DUF541 domain-containing protein (BT_1425), Bacteroides thetaiotaomicron

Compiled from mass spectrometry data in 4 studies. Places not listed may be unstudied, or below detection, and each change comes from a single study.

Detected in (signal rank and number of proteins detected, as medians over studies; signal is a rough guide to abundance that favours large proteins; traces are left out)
- cultured cells [rank 1300 of 2200 (1 study)]

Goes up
- Bacteroides thetaiotaomicron VPI-5482 cultures in minimal medium; mucin vs glucose as sole carbon source: 2.6-fold (n=3)

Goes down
- total membrane fraction of Bacteroides thetaiotaomicron VPI-5482 cultured anaerobically in rich medium; bamH deletion vs wild type: 1.5-fold (n=3)
- outer membrane vesicles from cultures of Bacteroides thetaiotaomicron VPI-5482; glucose-6-phosphate dehydrogenase (BT1221) deletion vs wild type: quantified only in wild type (n=5)